**Protein abundance in mouse Th17 cells (rows 1–335 of 6045)**

Th17 cells are helper T cells that produce IL-17 and drive autoimmune inflammation, including in mouse models of multiple sclerosis. Mouse Th17 cells were grown in culture, and whole-cell extracts were digested and analysed by tandem mass tag labelling with extensive peptide fractionation. This page covers the untreated control cells.

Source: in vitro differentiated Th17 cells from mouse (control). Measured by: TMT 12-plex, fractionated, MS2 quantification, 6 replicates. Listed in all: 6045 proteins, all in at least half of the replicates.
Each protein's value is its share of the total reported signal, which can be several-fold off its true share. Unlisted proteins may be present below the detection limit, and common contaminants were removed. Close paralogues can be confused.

| Rank | Symbol | Protein name | Share (%) |
| --- | --- | --- | --- |
| 1 | H2bc7 | Histone H2B type 1-F/J/L | 0.43 |
| 2 | Actb | Actin, cytoplasmic 1 | 0.42 |
| 3 | H1-3 | Histone H1.3 | 0.42 |
| 4 | H3c1 | Histone H3.1 | 0.38 |
| 5 | Ncl | Nucleolin | 0.34 |
| 6 | Pkm | Pyruvate kinase PKM | 0.31 |
| 7 | Plec | Plectin | 0.3 |
| 8 | Myh9 | Myosin-9 | 0.28 |
| 9 | Gapdh | Glyceraldehyde-3-phosphate dehydrogenase | 0.26 |
| 10 | Tln1 | Talin-1 | 0.26 |
| 11 | Hspa8 | Heat shock cognate 71 kDa protein | 0.26 |
| 12 | Pgk1 | Phosphoglycerate kinase 1 | 0.26 |
| 13 | Hsp90ab1 | Heat shock protein HSP 90-beta | 0.25 |
| 14 | Ahnak | AHNAK nucleoprotein (desmoyokin) | 0.25 |
| 15 | Eef2 | Elongation factor 2 | 0.23 |
| 16 | Hnrnpm | Heterogeneous nuclear ribonucleoprotein M | 0.23 |
| 17 | Eef1a1 | Elongation factor 1-alpha 1 | 0.22 |
| 18 | Pdia3 | Protein disulfide-isomerase A3 | 0.22 |
| 19 | Npm1 | Nucleophosmin | 0.22 |
| 20 | Hnrnpu | Heterogeneous nuclear ribonucleoprotein U | 0.22 |
| 21 | Msn | Moesin | 0.21 |
| 22 | Mki67 | Proliferation marker protein Ki-67 | 0.21 |
| 23 | H4c1 | Histone H4 | 0.19 |
| 24 | Hnrnpa2b1 | Heterogeneous nuclear ribonucleoproteins A2/B1 | 0.19 |
| 25 | Eno1 | Alpha-enolase | 0.19 |
| 26 | Hspd1 | 60 kDa heat shock protein, mitochondrial | 0.19 |
| 27 | Tpr | Nucleoprotein TPR | 0.19 |
| 28 | Ranbp2 | E3 SUMO-protein ligase RanBP2 | 0.18 |
| 29 | Sptan1 | Spectrin alpha chain, non-erythrocytic 1 | 0.18 |
| 30 | Macf1 | Microtubule-actin cross-linking factor 1, isoforms 1/2/3/4 | 0.17 |
| 31 | Dync1h1 | Cytoplasmic dynein 1 heavy chain 1 | 0.17 |
| 32 | Atp5f1a | ATP synthase F(1) complex subunit alpha, mitochondrial | 0.17 |
| 33 | Hspa5 | Endoplasmic reticulum chaperone BiP | 0.16 |
| 34 | Top2a | DNA topoisomerase 2-alpha | 0.15 |
| 35 | Anxa6 | Annexin | 0.15 |
| 36 | H1-5 | Histone H1.5 | 0.15 |
| 37 | Hk1 | Hexokinase-1 | 0.15 |
| 38 | Hsp90b1 | Endoplasmin | 0.15 |
| 39 | Tcof1 | Treacle protein | 0.15 |
| 40 | Glud1 | Glutamate dehydrogenase 1, mitochondrial | 0.15 |
| 41 | Prpf8 | Pre-mRNA-processing-splicing factor 8 | 0.15 |
| 42 | Smc1a | Structural maintenance of chromosomes protein 1A | 0.14 |
| 43 | Rpl5 | Large ribosomal subunit protein uL18 | 0.14 |
| 44 | Rpl3 | Large ribosomal subunit protein uL3 | 0.14 |
| 45 | Smc4 | Structural maintenance of chromosomes protein 4 | 0.14 |
| 46 | Ldha | L-lactate dehydrogenase A chain | 0.14 |
| 47 | P4hb | Protein disulfide-isomerase | 0.14 |
| 48 | Uba1 | Ubiquitin-like modifier-activating enzyme 1 | 0.14 |
| 49 | Hspa9 | Stress-70 protein, mitochondrial | 0.14 |
| 50 | Smc3 | Structural maintenance of chromosomes protein 3 | 0.14 |
| 51 | Rps3a | Small ribosomal subunit protein eS1 | 0.14 |
| 52 | Gpi | Glucose-6-phosphate isomerase | 0.13 |
| 53 | Lcp1 | Plastin-2 | 0.13 |
| 54 | Vim | Vimentin | 0.13 |
| 55 | Rps27a | Ubiquitin-ribosomal protein eS31 fusion protein | 0.13 |
| 56 | Atp5f1b | ATP synthase F(1) complex catalytic subunit beta, mitochondrial | 0.13 |
| 57 | Slc25a5 | ADP/ATP translocase 2 | 0.13 |
| 58 | Dock2 | Dedicator of cytokinesis protein 2 | 0.13 |
| 59 | Hsp90aa1 | Heat shock protein HSP 90-alpha | 0.13 |
| 60 | Rpl4 | Large ribosomal subunit protein uL4 | 0.13 |
| 61 | Lrpprc | Leucine-rich PPR motif-containing protein, mitochondrial | 0.13 |
| 62 | Numa1 | Nuclear mitotic apparatus protein 1 | 0.13 |
| 63 | Hnrnpk | Heterogeneous nuclear ribonucleoprotein K | 0.12 |
| 64 | Ptprc | Receptor-type tyrosine-protein phosphatase C | 0.12 |
| 65 | Fasn | Fatty acid synthase | 0.12 |
| 66 | Heatr1 | HEAT repeat-containing 1 | 0.12 |
| 67 | Ssrp1 | FACT complex subunit SSRP1 | 0.12 |
| 68 | Sptbn1 | Spectrin beta chain, non-erythrocytic 1 | 0.12 |
| 69 | Sfpq | Splicing factor, proline- and glutamine-rich | 0.12 |
| 70 | Cltc | Clathrin heavy chain 1 | 0.11 |
| 71 | Smchd1 | Structural maintenance of chromosomes flexible hinge domain-containing protein 1 | 0.11 |
| 72 | Rbmxl1 | RNA binding motif protein, X-linked-like-1 | 0.11 |
| 73 | Rpn1 | Dolichyl-diphosphooligosaccharide--protein glycosyltransferase subunit 1 | 0.11 |
| 74 | Gbp2 | Guanylate-binding protein 2 | 0.11 |
| 75 | Eif3a | Eukaryotic translation initiation factor 3 subunit A | 0.11 |
| 76 | Utp6 | U3 small nucleolar RNA-associated protein 6 homolog | 0.11 |
| 77 | Ppia | Peptidyl-prolyl cis-trans isomerase A | 0.11 |
| 78 | Calr | Calreticulin | 0.11 |
| 79 | Rplp0 | Large ribosomal subunit protein uL10 | 0.11 |
| 80 | Rpl14 | Large ribosomal subunit protein eL14 | 0.11 |
| 81 | Pabpc1 | Polyadenylate-binding protein 1 | 0.11 |
| 82 | Nolc1 | Nucleolar and coiled-body phosphoprotein 1 | 0.11 |
| 83 | Top2b | DNA topoisomerase 2-beta | 0.11 |
| 84 | Satb1 | DNA-binding protein SATB1 | 0.11 |
| 85 | Sf3b1 | Splicing factor 3B subunit 1 | 0.11 |
| 86 | Aldoa | Fructose-bisphosphate aldolase | 0.1 |
| 87 | Khsrp | Far upstream element-binding protein 2 | 0.1 |
| 88 | Cct8 | T-complex protein 1 subunit theta | 0.1 |
| 89 | Tpi1 | Triosephosphate isomerase | 0.1 |
| 90 | Ddx5 | Probable ATP-dependent RNA helicase DDX5 | 0.1 |
| 91 | Rrbp1 | Ribosome-binding protein 1 | 0.1 |
| 92 | Top1 | DNA topoisomerase 1 | 0.1 |
| 93 | Chd4 | Chromodomain-helicase-DNA-binding protein 4 | 0.1 |
| 94 | Acly | ATP-citrate synthase | 0.1 |
| 95 | Pds5a | Sister chromatid cohesion protein PDS5 homolog A | 0.1 |
| 96 | Lmnb1 | Lamin-B1 | 0.1 |
| 97 | Smarca5 | SWI/SNF-related matrix-associated actin-dependent regulator of chromatin subfamily A member 5 | 0.1 |
| 98 | Iars1 | Isoleucine--tRNA ligase, cytoplasmic | 0.099 |
| 99 | Hspa4 | Heat shock 70 kDa protein 4 | 0.099 |
| 100 | Mybbp1a | Myb-binding protein 1A | 0.099 |
| 101 | Eea1 | Early endosome antigen 1 | 0.099 |
| 102 | Gcn1 | Stalled ribosome sensor GCN1 | 0.097 |
| 103 | Smc2 | Structural maintenance of chromosomes protein 2 | 0.096 |
| 104 | Hspe1 | 10 kDa heat shock protein, mitochondrial | 0.095 |
| 105 | Golgb1 | Golgi autoantigen, golgin subfamily b, macrogolgin 1 | 0.095 |
| 106 | Phb2 | Prohibitin-2 | 0.094 |
| 107 | Tubb4b | Tubulin beta-4B chain | 0.094 |
| 108 | Utp20 | Small subunit processome component 20 homolog | 0.094 |
| 109 | Ktn1 | Kinectin | 0.093 |
| 110 | Tuba1c | Tubulin alpha-1C chain | 0.093 |
| 111 | Cct5 | T-complex protein 1 subunit epsilon | 0.092 |
| 112 | Polr2a | DNA-directed RNA polymerase II subunit RPB1 | 0.092 |
| 113 | Vcp | Transitional endoplasmic reticulum ATPase | 0.091 |
| 114 | Ubr4 | E3 ubiquitin-protein ligase UBR4 | 0.091 |
| 115 | Canx | Calnexin | 0.091 |
| 116 | Sf3a1 | Splicing factor 3A subunit 1 | 0.09 |
| 117 | Mdh2 | Malate dehydrogenase, mitochondrial | 0.09 |
| 118 | Rdh11 | Retinol dehydrogenase 11 | 0.089 |
| 119 | Ezr | Ezrin | 0.089 |
| 120 | Ttn | Titin | 0.088 |
| 121 | Cct4 | T-complex protein 1 subunit delta | 0.088 |
| 122 | Srrm2 | Serine/arginine repetitive matrix protein 2 | 0.088 |
| 123 | Got2 | Aspartate aminotransferase, mitochondrial | 0.086 |
| 124 | Flna | Filamin-A | 0.086 |
| 125 | Immt | MICOS complex subunit Mic60 | 0.085 |
| 126 | Atp2a2 | Sarcoplasmic/endoplasmic reticulum calcium ATPase 2 | 0.085 |
| 127 | Sf3b2 | Splicing factor 3B subunit 2 | 0.084 |
| 128 | Vars1 | Valine--tRNA ligase | 0.084 |
| 129 | Tufm | Elongation factor Tu, mitochondrial | 0.084 |
| 130 | Dock8 | Dedicator of cytokinesis protein 8 | 0.083 |
| 131 | Hadhb | Trifunctional enzyme subunit beta, mitochondrial | 0.083 |
| 132 | Eprs1 | Bifunctional glutamate/proline--tRNA ligase | 0.082 |
| 133 | Mia3 | Transport and Golgi organization protein 1 homolog | 0.082 |
| 134 | Cfl1 | Cofilin-1 | 0.082 |
| 135 | Cs | Citrate synthase, mitochondrial | 0.081 |
| 136 | Rps13 | Small ribosomal subunit protein uS15 | 0.081 |
| 137 | Trip12 | E3 ubiquitin-protein ligase TRIP12 | 0.081 |
| 138 | Mthfd1l | Monofunctional C1-tetrahydrofolate synthase, mitochondrial | 0.08 |
| 139 | Baz1b | Tyrosine-protein kinase BAZ1B | 0.08 |
| 140 | Mcm6 | DNA replication licensing factor MCM6 | 0.079 |
| 141 | Pgm1 | Phosphoglucomutase-1 | 0.079 |
| 142 | Eif4g1 | Eukaryotic translation initiation factor 4 gamma 1 | 0.079 |
| 143 | Snrnp200 | U5 small nuclear ribonucleoprotein 200 kDa helicase | 0.078 |
| 144 | Tpm3 | Tropomyosin alpha-3 chain | 0.078 |
| 145 | Nipbl | Nipped-B-like protein | 0.078 |
| 146 | Ddx1 | ATP-dependent RNA helicase DDX1 | 0.078 |
| 147 | Hist1h2af | Histone H2A type 1-F | 0.078 |
| 148 | Cct3 | T-complex protein 1 subunit gamma | 0.077 |
| 149 | Stip1 | Stress-induced-phosphoprotein 1 | 0.077 |
| 150 | Ckap5 | Cytoskeleton-associated protein 5 | 0.077 |
| 151 | Rpl8 | Large ribosomal subunit protein uL2 | 0.077 |
| 152 | Bod1l | Biorientation of chromosomes in cell division protein 1-like 1 | 0.077 |
| 153 | Rpl10 | Large ribosomal subunit protein uL16 | 0.076 |
| 154 | Tcerg1 | Transcription elongation regulator 1 | 0.076 |
| 155 | Uggt1 | UDP-glucose:glycoprotein glucosyltransferase 1 | 0.076 |
| 156 | Pcbp2 | Poly(rC)-binding protein 2 | 0.076 |
| 157 | Rpl26 | Large ribosomal subunit protein uL24 | 0.076 |
| 158 | Tfrc | Transferrin receptor protein 1 | 0.076 |
| 159 | Ssb | Lupus La protein homolog | 0.076 |
| 160 | Pfkp | ATP-dependent 6-phosphofructokinase, platelet type | 0.075 |
| 161 | Cad | Multifunctional protein CAD | 0.075 |
| 162 | H1-1 | Histone H1.1 | 0.075 |
| 163 | Rps4x | Small ribosomal subunit protein eS4 | 0.075 |
| 164 | H2az2 | Histone H2A.V | 0.074 |
| 165 | Aars1 | Alanine--tRNA ligase, cytoplasmic | 0.074 |
| 166 | Clip1 | CAP-Gly domain-containing linker protein 1 | 0.074 |
| 167 | Glg1 | Golgi apparatus protein 1 | 0.074 |
| 168 | Nup93 | Nuclear pore complex protein Nup93 | 0.074 |
| 169 | Rbm25 | RNA-binding protein 25 | 0.074 |
| 170 | Cdc5l | Cell division cycle 5-like protein | 0.073 |
| 171 | Thrap3 | Thyroid hormone receptor-associated protein 3 | 0.073 |
| 172 | Pa2g4 | Proliferation-associated protein 2G4 | 0.073 |
| 173 | Rps19 | Small ribosomal subunit protein eS19 | 0.072 |
| 174 | Ywhaz | 14-3-3 protein zeta/delta | 0.072 |
| 175 | Coro1a | Coronin-1A | 0.072 |
| 176 | Mcm5 | DNA replication licensing factor MCM5 | 0.072 |
| 177 | Actn4 | Alpha-actinin-4 | 0.072 |
| 178 | Supt16 | Suppressor of Ty 16 | 0.072 |
| 179 | Iqgap1 | Ras GTPase-activating-like protein IQGAP1 | 0.071 |
| 180 | Anxa2 | Annexin A2 | 0.071 |
| 181 | Eef1g | Elongation factor 1-gamma | 0.071 |
| 182 | Tpp2 | Tripeptidyl-peptidase 2 | 0.071 |
| 183 | Mtrex | Exosome RNA helicase MTR4 | 0.07 |
| 184 | Hnrnpc | Heterogeneous nuclear ribonucleoproteins C1/C2 | 0.07 |
| 185 | Hnrnpul2 | Heterogeneous nuclear ribonucleoprotein U-like protein 2 | 0.07 |
| 186 | Naa15 | N-alpha-acetyltransferase 15, NatA auxiliary subunit | 0.07 |
| 187 | Hmgb1 | High mobility group protein B1 | 0.069 |
| 188 | Aco2 | Aconitate hydratase, mitochondrial | 0.069 |
| 189 | Atp5po | ATP synthase peripheral stalk subunit OSCP, mitochondrial | 0.068 |
| 190 | Rrp12 | RRP12-like protein | 0.068 |
| 191 | Mcm2 | DNA replication licensing factor MCM2 | 0.067 |
| 192 | Gm45713 | Fms-related tyrosine kinase 3 ligand | 0.067 |
| 193 | Acta1 | Actin, alpha skeletal muscle | 0.067 |
| 194 | Ndufs1 | NADH-ubiquinone oxidoreductase 75 kDa subunit, mitochondrial | 0.067 |
| 195 | Pcnt | Pericentrin | 0.067 |
| 196 | Supt6h | Transcription elongation factor SPT6 | 0.066 |
| 197 | Rad50 | DNA repair protein RAD50 | 0.066 |
| 198 | Nop56 | Nucleolar protein 56 | 0.066 |
| 199 | Atp1a1 | Sodium/potassium-transporting ATPase subunit alpha-1 | 0.066 |
| 200 | Ddx23 | DEAD (Asp-Glu-Ala-Asp) box polypeptide 23 | 0.066 |
| 201 | Dhx9 | ATP-dependent RNA helicase A | 0.066 |
| 202 | Psmd3 | 26S proteasome non-ATPase regulatory subunit 3 | 0.065 |
| 203 | Ccar1 | Cell division cycle and apoptosis regulator protein 1 | 0.065 |
| 204 | Hexb | Beta-hexosaminidase subunit beta | 0.065 |
| 205 | Ddx17 | Probable ATP-dependent RNA helicase DDX17 | 0.065 |
| 206 | Nup205 | Nucleoporin 205 | 0.065 |
| 207 | Kars | Lysine--tRNA ligase | 0.064 |
| 208 | Smarca4 | SWI/SNF-related matrix-associated actin-dependent regulator of chromatin subfamily A member 4 | 0.064 |
| 209 | Sf3b3 | Splicing factor 3B subunit 3 | 0.064 |
| 210 | Stat5a | Signal transducer and activator of transcription 5A | 0.064 |
| 211 | Diaph1 | Protein diaphanous homolog 1 | 0.064 |
| 212 | Lonp1 | Lon protease homolog, mitochondrial | 0.064 |
| 213 | Ddx46 | Probable ATP-dependent RNA helicase DDX46 | 0.064 |
| 214 | Ubtf | Nucleolar transcription factor 1 | 0.064 |
| 215 | Matr3 | Matrin-3 | 0.064 |
| 216 | Dock11 | Dedicator of cytokinesis protein 11 | 0.064 |
| 217 | Pcna | Proliferating cell nuclear antigen | 0.064 |
| 218 | Arpc3 | Actin-related protein 2/3 complex subunit 3 | 0.064 |
| 219 | Tpx2 | Targeting protein for Xklp2 | 0.063 |
| 220 | Sarnp | SAP domain-containing ribonucleoprotein | 0.063 |
| 221 | Pdia4 | Protein disulfide-isomerase A4 | 0.063 |
| 222 | Srrt | Serrate RNA effector molecule homolog | 0.063 |
| 223 | Pabpc4 | Polyadenylate-binding protein | 0.063 |
| 224 | Utrn | Utrophin | 0.063 |
| 225 | Cox6c | Cytochrome c oxidase subunit 6C | 0.063 |
| 226 | Pgam1 | Phosphoglycerate mutase 1 | 0.063 |
| 227 | Rpl7a | Large ribosomal subunit protein eL8 | 0.063 |
| 228 | Xrn2 | 5'-3' exoribonuclease 2 | 0.062 |
| 229 | Parp1 | Poly [ADP-ribose] polymerase | 0.062 |
| 230 | Birc6 | Dual E2 ubiquitin-conjugating enzyme/E3 ubiquitin-protein ligase BIRC6 | 0.062 |
| 231 | Rpl7 | Large ribosomal subunit protein uL30 | 0.062 |
| 232 | Syncrip | Heterogeneous nuclear ribonucleoprotein Q | 0.062 |
| 233 | Gpd2 | Glycerol-3-phosphate dehydrogenase, mitochondrial | 0.062 |
| 234 | Hnrnpl | Heterogeneous nuclear ribonucleoprotein L | 0.062 |
| 235 | Rfc1 | Replication factor C subunit 1 | 0.062 |
| 236 | Psmd2 | 26S proteasome non-ATPase regulatory subunit 2 | 0.061 |
| 237 | Prrc2c | Protein PRRC2C | 0.061 |
| 238 | Cct6a | T-complex protein 1 subunit zeta | 0.061 |
| 239 | Kpnb1 | Importin subunit beta-1 | 0.061 |
| 240 | Mars1 | Methionine--tRNA ligase, cytoplasmic | 0.061 |
| 241 | Nono | Non-POU domain-containing octamer-binding protein | 0.061 |
| 242 | Yars1 | Tyrosine--tRNA ligase, cytoplasmic | 0.061 |
| 243 | Rab8b | Ras-related protein Rab-8B | 0.06 |
| 244 | Acin1 | Apoptotic chromatin condensation inducer in the nucleus | 0.06 |
| 245 | Tkt | Transketolase | 0.06 |
| 246 | Hmgb2 | High mobility group protein B2 | 0.06 |
| 247 | Znf638 | Zinc finger protein 638 | 0.06 |
| 248 | Srsf1 | Serine/arginine-rich-splicing factor 1 | 0.06 |
| 249 | Atp5c1 | ATP synthase subunit gamma | 0.06 |
| 250 | Gars1 | Glycine--tRNA ligase | 0.06 |
| 251 | Prpf3 | U4/U6 small nuclear ribonucleoprotein Prp3 | 0.059 |
| 252 | Eif5b | Eukaryotic translation initiation factor 5B | 0.059 |
| 253 | Myo1g | Unconventional myosin-Ig | 0.059 |
| 254 | Mycbp2 | E3 ubiquitin-protein ligase MYCBP2 | 0.059 |
| 255 | Chchd3 | MICOS complex subunit Mic19 | 0.059 |
| 256 | Cdc37 | Hsp90 co-chaperone Cdc37 | 0.059 |
| 257 | Rps11 | Small ribosomal subunit protein uS17 | 0.059 |
| 258 | Ahctf1 | Protein ELYS | 0.059 |
| 259 | Dnajc7 | DnaJ homolog subfamily C member 7 | 0.058 |
| 260 | Serbp1 | SERPINE1 mRNA-binding protein 1 | 0.058 |
| 261 | Pdcd6ip | Programmed cell death 6-interacting protein | 0.058 |
| 262 | Esyt1 | Extended synaptotagmin-1 | 0.058 |
| 263 | Rbm10 | RNA-binding protein 10 | 0.058 |
| 264 | Lcp2 | Lymphocyte cytosolic protein 2 | 0.058 |
| 265 | Ddx21 | Nucleolar RNA helicase 2 | 0.058 |
| 266 | Pds5b | Sister chromatid cohesion protein PDS5 homolog B | 0.058 |
| 267 | Ptpn6 | Tyrosine-protein phosphatase non-receptor type 6 | 0.058 |
| 268 | Rnf20 | E3 ubiquitin-protein ligase BRE1A | 0.057 |
| 269 | Trim28 | Transcription intermediary factor 1-beta | 0.057 |
| 270 | Prpf6 | Pre-mRNA-processing factor 6 | 0.057 |
| 271 | Nup210 | Nuclear pore membrane glycoprotein 210 | 0.057 |
| 272 | Prdx1 | Peroxiredoxin-1 | 0.057 |
| 273 | Prp4k | Serine/threonine-protein kinase PRP4 homolog | 0.057 |
| 274 | Ddb1 | DNA damage-binding protein 1 | 0.057 |
| 275 | Rbbp6 | E3 ubiquitin-protein ligase RBBP6 | 0.057 |
| 276 | Psma1 | Proteasome subunit alpha type-1 | 0.057 |
| 277 | Rps2 | Small ribosomal subunit protein uS5 | 0.057 |
| 278 | Mcm7 | DNA replication licensing factor MCM7 | 0.056 |
| 279 | Fmnl1 | Formin-like protein 1 | 0.056 |
| 280 | Pbrm1 | Protein polybromo-1 | 0.056 |
| 281 | Hadha | Trifunctional enzyme subunit alpha, mitochondrial | 0.056 |
| 282 | Psmc1 | 26S proteasome regulatory subunit 4 | 0.056 |
| 283 | Npepps | Puromycin-sensitive aminopeptidase | 0.055 |
| 284 | Anp32a | Acidic leucine-rich nuclear phosphoprotein 32 family member A | 0.055 |
| 285 | Rpl6 | Large ribosomal subunit protein eL6 | 0.055 |
| 286 | Rasal3 | RAS protein activator like-3 | 0.055 |
| 287 | Spag9 | C-Jun-amino-terminal kinase-interacting protein 4 | 0.055 |
| 288 | Ncapd2 | Condensin complex subunit 1 | 0.055 |
| 289 | Rps18 | Small ribosomal subunit protein uS13 | 0.055 |
| 290 | Shmt2 | Serine hydroxymethyltransferase, mitochondrial | 0.055 |
| 291 | Pc | Pyruvate carboxylase, mitochondrial | 0.055 |
| 292 | Pcm1 | Pericentriolar material 1 protein | 0.054 |
| 293 | Cyfip2 | Cytoplasmic FMR1-interacting protein 2 | 0.054 |
| 294 | Cdk12 | Cyclin-dependent kinase 12 | 0.054 |
| 295 | Ywhae | 14-3-3 protein epsilon | 0.054 |
| 296 | Pdcd11 | Protein RRP5 homolog | 0.054 |
| 297 | Ppib | Peptidyl-prolyl cis-trans isomerase B | 0.054 |
| 298 | Cand1 | Cullin-associated NEDD8-dissociated protein 1 | 0.054 |
| 299 | Dek | Protein DEK | 0.054 |
| 300 | Lbr | Delta(14)-sterol reductase LBR | 0.054 |
| 301 | Hnrnpa1 | Heterogeneous nuclear ribonucleoprotein A1 | 0.053 |
| 302 | Hcfc1 | Host cell factor 1 | 0.053 |
| 303 | Ddx39b | Spliceosome RNA helicase Ddx39b | 0.053 |
| 304 | Rock1 | Rho-associated protein kinase 1 | 0.053 |
| 305 | Rpl21 | Large ribosomal subunit protein eL21 | 0.053 |
| 306 | Hdlbp | Vigilin | 0.053 |
| 307 | Mta2 | Metastasis-associated protein MTA2 | 0.053 |
| 308 | Nars1 | Asparagine--tRNA ligase, cytoplasmic | 0.053 |
| 309 | Rars1 | Arginine--tRNA ligase, cytoplasmic | 0.053 |
| 310 | Paics | Bifunctional phosphoribosylaminoimidazole carboxylase/phosphoribosylaminoimidazole succinocarboxamide synthetase | 0.053 |
| 311 | Arhgdia | Rho GDP-dissociation inhibitor 1 | 0.053 |
| 312 | Safb | Scaffold attachment factor B1 | 0.052 |
| 313 | Slc25a3 | Solute carrier family 25 member 3 | 0.052 |
| 314 | Erap1 | Endoplasmic reticulum aminopeptidase 1 | 0.052 |
| 315 | Atp2b1 | Plasma membrane calcium-transporting ATPase 1 | 0.052 |
| 316 | Copb2 | Coatomer subunit beta' | 0.052 |
| 317 | Hcls1 | Hematopoietic lineage cell-specific protein | 0.052 |
| 318 | Tes | Testin | 0.052 |
| 319 | Flnb | Filamin-B | 0.051 |
| 320 | Ikzf1 | DNA-binding protein Ikaros | 0.051 |
| 321 | Gspt1 | Eukaryotic peptide chain release factor GTP-binding subunit ERF3A | 0.051 |
| 322 | Gtf2i | General transcription factor II-I | 0.051 |
| 323 | Lig1 | DNA ligase | 0.051 |
| 324 | Srp72 | Signal recognition particle subunit SRP72 | 0.051 |
| 325 | Samhd1 | Deoxynucleoside triphosphate triphosphohydrolase SAMHD1 | 0.051 |
| 326 | Hnrnpab | Heterogeneous nuclear ribonucleoprotein A/B | 0.051 |
| 327 | Itsn2 | Intersectin-2 | 0.051 |
| 328 | Ddx3x | ATP-dependent RNA helicase DDX3X | 0.051 |
| 329 | Rps14 | Small ribosomal subunit protein uS11 | 0.051 |
| 330 | Gm20390 | Nucleoside diphosphate kinase | 0.05 |
| 331 | Gvin1 | Interferon-induced very large GTPase 1 | 0.05 |
| 332 | Acsl4 | Long-chain-fatty-acid--CoA ligase 4 | 0.05 |
| 333 | Mthfd1 | C-1-tetrahydrofolate synthase, cytoplasmic | 0.05 |
| 334 | Chd2 | Chromodomain-helicase-DNA-binding protein 2 | 0.05 |
| 335 | Nup153 | Nuclear pore complex protein Nup153 | 0.05 |

Histones, nucleolin, nucleophosmin, Ki-67, topoisomerase II-alpha and condensin and cohesin subunits rank high, as expected for rapidly dividing cells. Glycolytic enzymes such as pyruvate kinase, GAPDH, phosphoglycerate kinase, enolase and lactate dehydrogenase A are also prominent, in keeping with the glycolytic metabolism of activated T cells.